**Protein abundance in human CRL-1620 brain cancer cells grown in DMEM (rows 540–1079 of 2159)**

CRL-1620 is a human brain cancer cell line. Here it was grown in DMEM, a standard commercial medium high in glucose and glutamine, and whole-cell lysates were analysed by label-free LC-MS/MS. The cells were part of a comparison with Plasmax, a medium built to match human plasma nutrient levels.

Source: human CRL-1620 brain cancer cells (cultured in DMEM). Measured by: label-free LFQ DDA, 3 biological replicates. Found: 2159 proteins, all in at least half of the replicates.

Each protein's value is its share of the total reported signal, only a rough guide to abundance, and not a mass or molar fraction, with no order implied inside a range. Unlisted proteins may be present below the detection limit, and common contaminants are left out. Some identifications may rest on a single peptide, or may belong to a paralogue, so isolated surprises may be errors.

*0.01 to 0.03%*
ABRACL
ACBD3
ACO2
ACOT7
ACOX1
ACSL3
ACTR2
ACYP1
ADD1
ADI1
ADSS
AIFM1
AIP
AK1
AK2
AKR7A2
ALDH7A1
ALDH9A1
ANXA11
ANXA7
AP2A1
APEH
APEX1
API5
APMAP
ARL8B
ARPC1B
ARPC2
ARPC3
ARPC4
ASAH1
ASPH
ATL3
ATOX1
ATP2B1
ATP5C1
ATP5F1
ATP5H
ATP5I
ATP5J
ATP5O
ATP6V0D1
ATP6V1B2
ATP6V1H
BAG3
BAG6
BASP1
BCAP31
BCAS2
BCL2L13
BID
BLVRA
BOLA2
BSG
BTF3
BZW1
C12orf10
CACYBP
CADM4
CAPN1
CAPZB
CARS
CBX5
CCAR2
CCDC43
CD151
CD276
CD59
CDC37
CDH2
CFL2
CHCHD3
CIAO1
CLNS1A
CLTB
CMPK1
CNP
COA4
COMT
COPA
COPB1
COPB2
COPG1
COPS3
COPS4
COPS8
COPZ1
CORO1B
COX4I1
COX7A2
CPSF6
CRIP2
CRK
CRMP1
CROCC
CSDE1
CSNK2A3
CSNK2B
CTNNA1
CTNNB1
CTSZ
CUL4B
CYC1
DAD1
DARS
DAZAP1
DBNL
DCTN1
DDAH2
DDOST
DDT
DDX1
DDX3X
DDX5
DECR1
DENR
DHCR7
DHX9
DIABLO
DLST
DNAJA1
DNAJA2
DNAJB1
DNAJC9
DNASE2
DNPH1
DPP3
DPP7
DYNC1I2
DYNLT1
ECHS1
EDF1
EEF1A2
EFTUD2
EHD2
EIF1
EIF2S1
EIF2S2
EIF2S3
EIF3C
EIF3F
EIF3I
EIF3J
EIF3M
EIF4A3
EIF4B
EIF4E
EIF5B
EMD
ENOPH1
EPB41L2
EPHX1
EPRS
ERO1L
ETF1
ETFA
FADS2
FAM114A1
FARSA
FAU
FDFT1
FDPS
FEN1
FKBP4
FKBP9
FNTA
FSCN1
FTH1
FTO
FXR1
GAMT
GART
GATD3
GBA
GCN1L1
GLB1
GLRX
GLRX5
GLS
GMFB
GMPS
GNA11
GNB1
GNPDA2
GORASP2
GRB2
GSTK1
GSTM3
GTF2I
HACD3
HADH
HADHB
HAGH
HARS
HDGFRP2
HDLBP
HEBP1
HEXA
HGS
HIBADH
HINT2
HIST1H1D
HMGB1
HMGB3
HMGCS1
HN1
HNRNPAB
HNRNPUL1
HNRNPUL2
HPRT1
HSD17B12
HSD17B4
HSPBP1
IARS
IDE
IDH2
IDI1
IGF2R
IL18
IMMT
IMPDH2
INF2
IPO7
ISOC2
ITGA3
ITGA5
JUP
KHDRBS1
KIF5B
KPNA2
KPNA6
LAMP2
LAMTOR5
LANCL1
LAP3
LARS
LBH
LDLR
LGALS3
LGALS3BP
LIMA1
LMAN1
LMAN2
LMNB1
LRP1
LRRC59
LRRFIP1
LSM2
LSM3
LSM8
LSS
LTA4H
LUC7L2
LZIC
MACROD1
MAGED2
MAGOH
MAN2B1
MAP1A
MAT2B
MBOAT7
MCFD2
ME2
MESDC2
MGEA5
MIEN1
MIER1
MRC2
MSTO1
MT-ATP6
MTCH2
MTX2
MXRA7
MYEF2
MYEOV2
MYH14
MYLK
MYO1C
MYOF
NAGK
NAP1L4
NASP
NCSTN
NDUFA10
NDUFA4
NDUFS1
NDUFS3
NDUFS6
NEK10
NENF
NFU1
NIT2
NMT1
NONO
NPC2
NPLOC4
NQO1
NT5C2
NT5E
NUCKS1
NUDC
NUDT21
NUP62
OCIAD2
OGDH
OGFR
OPA1
OTUB1
OXSR1
P4HA1
PAAF1
PAFAH1B2
PAICS
PAK2
PARP1
PARVA
PBDC1
PCBD1
PCMT1
PCYOX1
PDCD5
PDHA1
PDHB
PDLIM7
PELP1
PEPD
PEX19
PFDN2
PFDN4
PFKL
PFKP
PGM1
PGRMC1
PHB2
PHGDH
PICALM
PITPNA
PITRM1
PLBD2
PLD3
PLOD2
PLOD3
PLS3
PML
PMPCA
PNP
PNPO
PON2
POR
PPA1
PPIL3
PPM1G
PPP1CB
PPP1R14B
PPP1R7
PPP2R4
PPP3CA
PRCP
PREP
PRKAR1A
PRKAR2A
PRKDC
PRMT1
PRPF19
PRPF8
PSIP1
PSMB10
PSMB5
PSMB6
PSMB7
PSMC2
PSMC3
PSMC4
PSMD11
PSMD12
PSMD13
PSMD14
PSMD3
PSMD4
PSMD7
PSME3
PSMF1
PSPC1
PTMS
PTTG1IP
PUF60
PXN
PYGB
PYGL
QARS
RAB10
RAB29
RAB2A
RAC1
RAD23A
RANBP1
RANBP3
RAP1GDS1
RARS
RBBP7
RBM3
RNPEP
RPL15
RPL17
RPL18
RPL21
RPL24
RPL26L1
RPL27
RPL27A
RPL29
RPL3
RPL35
RPL37A
RPL6
RPL7A
RPL8
RPS11
RPS13
RPS15A
RPS21
RPS23
RPS24
RPS25
RPS4X
RPS6
RPS9
RRBP1
RTN3
RUVBL1
S100A3
SAFB
SAMHD1
SAR1A
SARS
SBDS
SCAMP3
SCOC
SEC22B
SEC23A
SEC31A
SEPTIN10
SF3B2
SF3B4
SFXN1
SFXN3
SGTA
SHMT2
SLC1A5
SLC25A11
SLC25A5
SLK
SMARCA5
SMNDC1
SND1
SNRNP200
SNRPA1
SNRPB
SNRPD2
SNX5
SP140L
SPIRE2
SRP14
SRP72
SRRM2
SRSF10
SRSF2
SRSF3
SRSF5
SRSF6
SRSF9
SSR3
ST13
STARD9
STAT3
STAU1
STOM
STOML2
STRAP
SUCLG2
SUGT1
SUMF1
SYNE2
TARDBP
TARS
TAX1BP3
TBCB
TBL1XR1
THOP1
TM9SF2
TMEM43
TMOD3
TMPO
TNFRSF10B
TNKS1BP1
TNPO1
TNPO2
TP53BP1
TP53I3
TPD52
TPT1
TRA2A
TRIM25
TRMT112
TROVE2
TWF2
TXNDC12
U2AF2
UAP1L1
UBAP2L
UBE2D2
UBE2H
UBE2K
UBE2L3
UBE2M
UBQLN1
UBR4
UBXN1
UCHL3
UFM1
UGDH
UGGT1
UGP2
UQCR10
UQCRC1
UQCRC2
USMG5
USP14
USP5
VAMP3
VAPA
VARS
VBP1
VDAC3
VTA1
WDR61
XPNPEP1
XPO1
YARS
YKT6